**Sus scrofa EXOSC5 (Exosome component 5)**

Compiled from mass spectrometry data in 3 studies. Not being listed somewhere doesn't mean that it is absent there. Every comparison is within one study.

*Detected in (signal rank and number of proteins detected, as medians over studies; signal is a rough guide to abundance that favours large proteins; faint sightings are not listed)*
- pancreatic ductal organoids	#2800 of 8300 (1 study)
- peripheral blood mononuclear cells	#1700 of 2800 (1 study)
- pancreas	#3600 of 6900 (1 study)